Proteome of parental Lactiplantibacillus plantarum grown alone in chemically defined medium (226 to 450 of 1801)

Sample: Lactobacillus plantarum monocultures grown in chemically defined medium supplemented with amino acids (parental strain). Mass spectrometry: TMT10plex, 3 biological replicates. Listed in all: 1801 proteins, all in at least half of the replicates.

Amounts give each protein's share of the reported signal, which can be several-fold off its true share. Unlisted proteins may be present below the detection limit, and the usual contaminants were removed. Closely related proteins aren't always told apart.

Rank	Gene	Description	Organism	Share (%)
226	ppk	Polyphosphate kinase	Lactiplantibacillus plantarum	0.1
227	metK	S-adenosylmethionine synthase	Lactiplantibacillus plantarum	0.1
228	LP_0515	LemA family protein	Lactiplantibacillus plantarum	0.1
229	rpmC	Large ribosomal subunit protein uL29	Lactiplantibacillus plantarum	0.1
230	RPOD	RNA polymerase sigma factor SigA	Lactiplantibacillus plantarum	0.1
231	rplQ	Large ribosomal subunit protein bL17	Lactiplantibacillus plantarum	0.099
232	uvrB	UvrABC system protein B	Lactiplantibacillus plantarum	0.099
233	clpP	ATP-dependent Clp protease proteolytic subunit	Lactiplantibacillus plantarum	0.099
234	DAPA	4-hydroxy-tetrahydrodipicolinate synthase	Lactiplantibacillus plantarum	0.098
235	rpsR	Small ribosomal subunit protein bS18	Lactiplantibacillus plantarum	0.097
236	rpsS	Small ribosomal subunit protein uS19	Lactiplantibacillus plantarum	0.095
237	pyrH	Uridylate kinase	Lactiplantibacillus plantarum	0.095
238	rpsL	Small ribosomal subunit protein uS12	Lactiplantibacillus plantarum	0.095
239	alr	Alanine racemase	Lactiplantibacillus plantarum	0.094
240	LP_0028	Kojibiose-like phosphorylase, specific	Lactiplantibacillus plantarum	0.094
241	prs2	Putative ribose-phosphate pyrophosphokinase 2	Lactiplantibacillus plantarum	0.094
242	PARC	DNA topoisomerase 4 subunit A	Lactiplantibacillus plantarum	0.094
243	rex	Redox-sensing transcriptional repressor Rex	Lactiplantibacillus plantarum	0.093
244	GYRB	DNA gyrase subunit B	Lactiplantibacillus plantarum	0.093
245	FTSA	Cell division protein FtsA	Lactiplantibacillus plantarum	0.092
246	ACCC2	Acetyl-CoA carboxylase, biotin carboxylase subunit	Lactiplantibacillus plantarum	0.091
247	ligA	DNA ligase	Lactiplantibacillus plantarum	0.091
248	NUPC	Pyrimidine nucleoside transport protein	Lactiplantibacillus plantarum	0.091
249	DNAN	Beta sliding clamp	Lactiplantibacillus plantarum	0.09
250	rplV	Large ribosomal subunit protein uL22	Lactiplantibacillus plantarum	0.09
251	dltA	D-alanine--D-alanyl carrier protein ligase	Lactiplantibacillus plantarum	0.09
252	RHE3	DEAD-box ATP-dependent RNA helicase CshB	Lactiplantibacillus plantarum	0.089
253	OPPC	Oligopeptide ABC transporter, permease protein	Lactiplantibacillus plantarum	0.089
254	PDHD	Dihydrolipoyl dehydrogenase	Lactiplantibacillus plantarum	0.088
255	GSHR1	Glutathione reductase	Lactiplantibacillus plantarum	0.088
256	gpsA	Glycerol-3-phosphate dehydrogenase [NAD(P)+]	Lactiplantibacillus plantarum	0.088
257	CCPA	Catabolite control protein A	Lactiplantibacillus plantarum	0.088
258	RBSK2	Ribokinase	Lactiplantibacillus plantarum	0.088
259	NAGA	N-acetylglucosamine-6-phosphate deacetylase	Lactiplantibacillus plantarum	0.088
260	ACK1	Acetate kinase	Lactiplantibacillus plantarum	0.086
261	LP_1893	RNA-binding protein	Lactiplantibacillus plantarum	0.086
262	LP_2304	Transcription regulator, Xre family	Lactiplantibacillus plantarum	0.086
263	murE	UDP-N-acetylmuramoyl-L-alanyl-D-glutamate--2,6-diaminopimelate ligase	Lactiplantibacillus plantarum	0.086
264	pheT	Phenylalanine--tRNA ligase beta subunit	Lactiplantibacillus plantarum	0.086
265	mutS2	Endonuclease MutS2	Lactiplantibacillus plantarum	0.085
266	RIBD	Riboflavin biosynthesis protein RibD	Lactobacillus plantarum	0.085
267	rpsI	Small ribosomal subunit protein uS9	Lactiplantibacillus plantarum	0.085
268	LP_1868	DegV family protein	Lactiplantibacillus plantarum	0.085
269	LP_0819	Cell surface protein, YbbR-like family	Lactiplantibacillus plantarum	0.084
270	FTSZ	Cell division protein FtsZ	Lactiplantibacillus plantarum	0.084
271	iolG	Inositol 2-dehydrogenase/D-chiro-inositol 3-dehydrogenase	Lactiplantibacillus plantarum	0.083
272	THRA2	Aspartokinase	Lactiplantibacillus plantarum	0.083
273	lp_3226	Uncharacterized RNA methyltransferase lp_3226	Lactiplantibacillus plantarum	0.083
274	ppaC	Probable manganese-dependent inorganic pyrophosphatase	Lactiplantibacillus plantarum	0.083
275	LP_3322	Uncharacterized protein	Lactiplantibacillus plantarum	0.083
276	PDHA	Pyruvate dehydrogenase E1 component subunit alpha	Lactiplantibacillus plantarum	0.082
277	rpsK	Small ribosomal subunit protein uS11	Lactiplantibacillus plantarum	0.082
278	fabH2	Beta-ketoacyl-[acyl-carrier-protein] synthase III 2	Lactiplantibacillus plantarum	0.081
279	MDXE	Maltodextrin-binding protein	Lactiplantibacillus plantarum	0.08
280	LP_0910	DNA helicase	Lactiplantibacillus plantarum	0.08
281	LP_1776	Oxidoreductase, FAD-dependent	Lactiplantibacillus plantarum	0.08
282	LP_1070	Lipoprotein, FMN-binding protein	Lactiplantibacillus plantarum	0.08
283	DLTD	Protein DltD	Lactiplantibacillus plantarum	0.08
284	LP_3415	Transcription regulator, AraC family	Lactiplantibacillus plantarum	0.08
285	mnmG	tRNA uridine 5-carboxymethylaminomethyl modification enzyme MnmG	Lactiplantibacillus plantarum	0.08
286	infC	Translation initiation factor IF-3	Lactiplantibacillus plantarum	0.08
287	LP_1747	Nucleotide-binding protein, universal stress protein UspA family	Lactiplantibacillus plantarum	0.08
288	pyrC	Dihydroorotase	Lactiplantibacillus plantarum	0.079
289	TRMH	tRNA/rRNA methyltransferase, TrmH family	Lactiplantibacillus plantarum	0.078
290	FABG1	3-oxoacyl-[acyl-carrier protein] reductase	Lactiplantibacillus plantarum	0.078
291	PBG5	6-phospho-beta-glucosidase	Lactiplantibacillus plantarum	0.078
292	LP_3412	Cell surface protein, CscB family	Lactiplantibacillus plantarum	0.078
293	LP_3000	ABC transporter, ATP-binding and permease protein	Lactiplantibacillus plantarum	0.077
294	PARB1	Chomosome partitioning protein, DNA-binding protein	Lactiplantibacillus plantarum	0.076
295	PDHB	Pyruvate dehydrogenase complex, E1 component,beta subunit	Lactiplantibacillus plantarum	0.076
296	der	GTPase Der	Lactiplantibacillus plantarum	0.076
297	RELA	GTP pyrophosphokinase / pyrophosphohydrolase	Lactiplantibacillus plantarum	0.076
298	ASPAT	Aminotransferase	Lactiplantibacillus plantarum	0.076
299	PBG4	6-phospho-beta-glucosidase	Lactiplantibacillus plantarum	0.076
300	rplS	Large ribosomal subunit protein bL19	Lactiplantibacillus plantarum	0.076
301	MAE	Malic enzyme, NAD-dependent	Lactiplantibacillus plantarum	0.076
302	LP_1856	5-methyltetrahydropteroyltriglutamate-homocysteine methyltransferase (Cobalamine-independent methonine synthase)	Lactiplantibacillus plantarum	0.076
303	LP_2380	UDP-N-acetylmuramyl tripeptide synthase	Lactiplantibacillus plantarum	0.075
304	luxS	S-ribosylhomocysteine lyase	Lactiplantibacillus plantarum	0.075
305	lp_2253	Probable transcriptional regulatory protein lp_2253	Lactiplantibacillus plantarum	0.075
306	lp_3551	Probable phosphoketolase 2	Lactiplantibacillus plantarum	0.075
307	RRP11	Two component system response regulator	Lactiplantibacillus plantarum	0.075
308	PFLB	Formate C-acetyltransferase	Lactiplantibacillus plantarum	0.075
309	rplR	Large ribosomal subunit protein uL18	Lactiplantibacillus plantarum	0.074
310	LP_2740	ABC transporter, permease protein	Lactiplantibacillus plantarum	0.073
311	LP_1528	Ribosome biogenesis GTPase, YqeH family	Lactiplantibacillus plantarum	0.073
312	LPLA1	Lipoate--protein ligase	Lactiplantibacillus plantarum	0.073
313	era	GTPase Era	Lactiplantibacillus plantarum	0.073
314	LP_2754	Hypothetical membrane protein	Lactiplantibacillus plantarum	0.073
315	tpiA	Triosephosphate isomerase	Lactiplantibacillus plantarum	0.072
316	PURR	Purine biosynthesis operon repressor,phosphoribosyltransferase	Lactiplantibacillus plantarum	0.072
317	gshAB	Glutathione biosynthesis bifunctional protein GshAB	Lactiplantibacillus plantarum	0.072
318	PBP2B	Transpeptidase, penicillin binding protein 2B	Lactiplantibacillus plantarum	0.072
319	LP_1113	Fumarate reductase, flavoprotein subunit	Lactiplantibacillus plantarum	0.071
320	TARL	Ribitolphosphotransferase	Lactiplantibacillus plantarum	0.071
321	LP_0513	Bacterial archaeo-eukaryotic release factor family 6 domain-containing protein	Lactiplantibacillus plantarum	0.071
322	NUSA	Transcription termination/antitermination protein NusA	Lactiplantibacillus plantarum	0.071
323	PTSH	Phosphocarrier protein Hpr	Lactiplantibacillus plantarum	0.071
324	APBE1	FAD:protein FMN transferase	Lactiplantibacillus plantarum	0.071
325	LP_2690	Short-chain dehydrogenase, atypical SDR family,subgroup 5	Lactiplantibacillus plantarum	0.071
326	cysS	Cysteine--tRNA ligase	Lactiplantibacillus plantarum	0.07
327	MTSA	Manganese/zinc ABC transporter, substrate binding protein	Lactiplantibacillus plantarum	0.07
328	LP_0243	DUF2252 domain-containing protein	Lactiplantibacillus plantarum	0.07
329	PYRAB2	Carbamoyl-phosphate synthase (glutamine-hydrolyzing)	Lactiplantibacillus plantarum	0.069
330	RHE1	DEAD-box ATP-dependent RNA helicase CshA	Lactiplantibacillus plantarum	0.069
331	iolE	Inosose dehydratase	Lactiplantibacillus plantarum	0.069
332	LP_1276	Glucosyl-diacylglycerol 6-beta-glucosyltransferase	Lactiplantibacillus plantarum	0.069
333	COPB	Copper transporting ATPase	Lactiplantibacillus plantarum	0.069
334	MINC	Septum site-determining protein MinC	Lactiplantibacillus plantarum	0.068
335	RRP1	Two-component system response regulator	Lactiplantibacillus plantarum	0.068
336	frr	Ribosome-recycling factor	Lactiplantibacillus plantarum	0.067
337	UVRA3	Excinuclease ABC, subunit A	Lactiplantibacillus plantarum	0.067
338	gpsB	Cell cycle protein GpsB	Lactiplantibacillus plantarum	0.067
339	LP_0771	Metal-dependent phosphohydrolase, HD family	Lactiplantibacillus plantarum	0.067
340	LP_0805	Hydrolase, HAD superfamily, Cof family	Lactiplantibacillus plantarum	0.067
341	LP_1583	Exonuclease SbcC	Lactiplantibacillus plantarum	0.067
342	PARA	Chomosome partitioning protein,membrane-associated ATPase	Lactiplantibacillus plantarum	0.067
343	atpF	ATP synthase subunit b	Lactiplantibacillus plantarum	0.066
344	PTS9AB	PTS system, mannose-specific EIIAB component	Lactiplantibacillus plantarum	0.066
345	HPRT	Hypoxanthine phosphoribosyltransferase	Lactiplantibacillus plantarum	0.066
346	purD	Phosphoribosylamine--glycine ligase	Lactiplantibacillus plantarum	0.066
347	LP_3430	Peroxidase	Lactiplantibacillus plantarum	0.065
348	gmk	Guanylate kinase	Lactiplantibacillus plantarum	0.065
349	LP_0563	Transcription regulator, GntR family	Lactiplantibacillus plantarum	0.065
350	LP_1756	RNA methyltransferase	Lactiplantibacillus plantarum	0.065
351	THRA1	Aspartokinase	Lactiplantibacillus plantarum	0.064
352	mtlD	Mannitol-1-phosphate 5-dehydrogenase	Lactiplantibacillus plantarum	0.064
353	MREB2	Cell shape determining protein MreB	Lactiplantibacillus plantarum	0.064
354	LP_3608	Myo-inositol 2-dehydrogenase-like (Promiscuous)	Lactiplantibacillus plantarum	0.064
355	AMD	Aminohydrolase/peptidase, M20D family	Lactiplantibacillus plantarum	0.064
356	dnaA	Chromosomal replication initiator protein DnaA	Lactiplantibacillus plantarum	0.063
357	PTA	Phosphate acetyltransferase	Lactiplantibacillus plantarum	0.063
358	PGSA	CDP-diacylglycerol-glycerol-3-phosphate 3-phosphatidyltransferase	Lactiplantibacillus plantarum	0.063
359	hflX	GTPase HflX	Lactiplantibacillus plantarum	0.063
360	CTPA	Carboxy-terminal proteinase, S41 family,peptidoglycan-bound	Lactiplantibacillus plantarum	0.063
361	obg	GTPase Obg	Lactiplantibacillus plantarum	0.063
362	FABF	3-oxoacyl-[acyl-carrier-protein] synthase 2	Lactiplantibacillus plantarum	0.063
363	folD	Bifunctional protein FolD	Lactiplantibacillus plantarum	0.063
364	rpsU	Small ribosomal subunit protein bS21	Lactiplantibacillus plantarum	0.062
365	PEPT	Peptidase T	Lactiplantibacillus plantarum	0.062
366	NADC2	Nicotinate phosphoribosyltransferase	Lactiplantibacillus plantarum	0.062
367	PDHC	Dihydrolipoamide acetyltransferase component of pyruvate dehydrogenase complex	Lactiplantibacillus plantarum	0.061
368	murA2	UDP-N-acetylglucosamine 1-carboxyvinyltransferase 2	Lactiplantibacillus plantarum	0.061
369	LP_0593	Transcriptional attenuator, cell envelope-related, LytR family	Lactiplantibacillus plantarum	0.061
370	POX2	Pyruvate oxidase	Lactiplantibacillus plantarum	0.061
371	GALE1	UDP-glucose 4-epimerase	Lactiplantibacillus plantarum	0.061
372	LP_3040	Multidrug ABC transporter, ATP-binding and permease protein	Lactiplantibacillus plantarum	0.06
373	LP_2179	Cysteine desulfurase associated protein,DUF1831 family	Lactiplantibacillus plantarum	0.06
374	LP_0996	Metal-dependent regulator	Lactiplantibacillus plantarum	0.06
375	THRC	Threonine synthase	Lactiplantibacillus plantarum	0.06
376	murB	UDP-N-acetylenolpyruvoylglucosamine reductase	Lactiplantibacillus plantarum	0.059
377	PMI	Mannose-6-phosphate isomerase	Lactiplantibacillus plantarum	0.059
378	LP_2793	Serine-rich adhesin for platelets	Lactiplantibacillus plantarum	0.059
379	LP_3134	Extracellular protein, DUF 1093 family,membrane-bound	Lactiplantibacillus plantarum	0.059
380	LP_1322	Nucleotide-binding protein, universal stress protein UspA family	Lactiplantibacillus plantarum	0.058
381	GALM1	Maltose epimerase	Lactiplantibacillus plantarum	0.058
382	LP_1576	Rhodanese family protein	Lactiplantibacillus plantarum	0.058
383	polC	DNA polymerase III PolC-type	Lactiplantibacillus plantarum	0.058
384	LP_3411	Extracellular protein, DUF1002 family	Lactiplantibacillus plantarum	0.058
385	pyrR2	Bifunctional protein PyrR 2	Lactiplantibacillus plantarum	0.058
386	LP_0332	Hypothetical membrane protein	Lactiplantibacillus plantarum	0.058
387	LP_2580	Sulfatase, alkaline phosphatase superfamily,membrane-bound	Lactiplantibacillus plantarum	0.057
388	LP_0146	NADH:flavin oxidoreductase/NADH oxidase	Lactiplantibacillus plantarum	0.057
389	dapF	Diaminopimelate epimerase	Lactiplantibacillus plantarum	0.057
390	PACL1	Cation transporting P-type ATPase	Lactiplantibacillus plantarum	0.057
391	LP_2732	NADPH-dependent FMN reductase family protein	Lactiplantibacillus plantarum	0.057
392	LP_3312	Beta-lactamase family protein	Lactiplantibacillus plantarum	0.057
393	ARAT1	Aminotransferase	Lactiplantibacillus plantarum	0.057
394	RFBB	dTDP-glucose 4,6-dehydratase	Lactiplantibacillus plantarum	0.057
395	xpt	Xanthine phosphoribosyltransferase	Lactiplantibacillus plantarum	0.056
396	rpmA	Large ribosomal subunit protein bL27	Lactiplantibacillus plantarum	0.056
397	MREC	Cell shape-determining protein MreC	Lactiplantibacillus plantarum	0.056
398	LP_1567	Hypothetical membrane protein	Lactiplantibacillus plantarum	0.056
399	RECN	DNA repair protein RecN	Lactiplantibacillus plantarum	0.056
400	ldh2	L-lactate dehydrogenase 2	Lactiplantibacillus plantarum	0.056
401	fmt	Methionyl-tRNA formyltransferase	Lactiplantibacillus plantarum	0.056
402	RECG	ATP-dependent DNA helicase RecG	Lactiplantibacillus plantarum	0.056
403	rsmG	Ribosomal RNA small subunit methyltransferase G	Lactiplantibacillus plantarum	0.055
404	PGM1	Phosphoglycerate mutase family protein	Lactiplantibacillus plantarum	0.055
405	SRTA	Sortase A	Lactiplantibacillus plantarum	0.055
406	LP_2521	Transcription regulator, AsnC-type	Lactiplantibacillus plantarum	0.055
407	pyrAA	Carbamoyl phosphate synthase pyrimidine-specific small chain	Lactiplantibacillus plantarum	0.055
408	LP_1872	Uncharacterized protein	Lactiplantibacillus plantarum	0.055
409	LP_2261	Chemotaxis protein	Lactiplantibacillus plantarum	0.055
410	LP_2652	Universal stress protein	Lactiplantibacillus plantarum	0.055
411	LP_3209	Cystine ABC transporter, substrate binding protein	Lactiplantibacillus plantarum	0.055
412	rny	Ribonuclease Y	Lactiplantibacillus plantarum	0.054
413	DACA	Diadenylate cyclase	Lactiplantibacillus plantarum	0.054
414	LP_3678	Cell surface protein, CscA/DUF916 family	Lactiplantibacillus plantarum	0.054
415	MAPB	Maltose phosphorylase	Lactiplantibacillus plantarum	0.054
416	TRER	Trehalose operon transcriptional repressor,GntR family	Lactiplantibacillus plantarum	0.054
417	LICD	Lipooligosaccharide cholinephosphotransferase	Lactiplantibacillus plantarum	0.053
418	LP_1796	DegV family protein	Lactiplantibacillus plantarum	0.053
419	lp_2267	dITP/XTP pyrophosphatase	Lactiplantibacillus plantarum	0.053
420	proA	Gamma-glutamyl phosphate reductase	Lactiplantibacillus plantarum	0.053
421	HSP1	Small heat shock protein	Lactiplantibacillus plantarum	0.053
422	SUNL	16S rRNA m(5)C 967 methyltransferase	Lactiplantibacillus plantarum	0.053
423	FTSY	Signal recognition particle receptor FtsY	Lactiplantibacillus plantarum	0.052
424	lepA1	Elongation factor 4 1	Lactiplantibacillus plantarum	0.052
425	murG	UDP-N-acetylglucosamine--N-acetylmuramyl-(pentapeptide) pyrophosphoryl-undecaprenol N-acetylglucosamine transferase	Lactiplantibacillus plantarum	0.052
426	LP_0322	Acetyltransferase, GNAT family	Lactiplantibacillus plantarum	0.052
427	LP_0295	Transport protein, MMPL family	Lactiplantibacillus plantarum	0.052
428	LP_0543	RNA binding protein, contains ribosomal protein S1 domain	Lactiplantibacillus plantarum	0.052
429	LP_1911	Transcription regulator, MarR family	Lactiplantibacillus plantarum	0.052
430	hrcA	Heat-inducible transcription repressor HrcA	Lactiplantibacillus plantarum	0.051
431	lp_1151	Uncharacterized RNA methyltransferase lp_1151	Lactiplantibacillus plantarum	0.051
432	LP_2219	6-phosphogluconolactonase	Lactiplantibacillus plantarum	0.051
433	accD2	Acetyl-coenzyme A carboxylase carboxyl transferase subunit beta 2	Lactiplantibacillus plantarum	0.051
434	LP_3612	Myo-inositol 2-dehydrogenase-like (Promiscuous)	Lactiplantibacillus plantarum	0.051
435	SBCC	Exonuclease SbcC	Lactiplantibacillus plantarum	0.051
436	xseA	Exodeoxyribonuclease 7 large subunit	Lactiplantibacillus plantarum	0.051
437	pyrF	Orotidine 5'-phosphate decarboxylase	Lactiplantibacillus plantarum	0.051
438	PCK	Phosphoenolpyruvate carboxykinase (ATP)	Lactiplantibacillus plantarum	0.051
439	MFD	Transcription-repair-coupling factor	Lactiplantibacillus plantarum	0.051
440	khpB	RNA-binding protein KhpB	Lactiplantibacillus plantarum	0.051
441	LP_0541	Ribosome-associated heat shock protein	Lactiplantibacillus plantarum	0.05
442	LP_3414	Cell surface protein, CscB family	Lactiplantibacillus plantarum	0.05
443	LP_1701	Nucleotide-binding protein, universal stress protein UspA family	Lactiplantibacillus plantarum	0.05
444	RRP7	Two-component system response regulator	Lactiplantibacillus plantarum	0.05
445	RECD	ATP-dependent RecD-like DNA helicase	Lactiplantibacillus plantarum	0.05
446	ribH	6,7-dimethyl-8-ribityllumazine synthase	Lactiplantibacillus plantarum	0.049
447	RFBD	dTDP-4-dehydrorhamnose reductase	Lactiplantibacillus plantarum	0.049
448	LP_3318	Aldo/keto reductase family protein	Lactiplantibacillus plantarum	0.049
449	PHOH	Phosphate starvation-inducible protein	Lactiplantibacillus plantarum	0.049
450	TRPS	Tryptophan-tRNA synthetase	Lactiplantibacillus plantarum	0.049